EF hand family protein, expressed (LOC_Os10g33680) in Oryza sativa

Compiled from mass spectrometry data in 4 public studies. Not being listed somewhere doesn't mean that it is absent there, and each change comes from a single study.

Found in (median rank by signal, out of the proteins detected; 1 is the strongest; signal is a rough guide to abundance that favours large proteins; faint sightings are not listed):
* leaf — no. 840 of 4500 (2 studies, 680 to 990)
* leaf (Oryza sativa with Magnaporthe oryzae) — no. 820 of 2300 (1 study)
* shoot — no. 1400 of 4300 (1 study)
* shoot (Oryza sativa with Rhizoctonia solani) — no. 1400 of 4300 (1 study)
* seedling — no. 1700 of 4200 (1 study)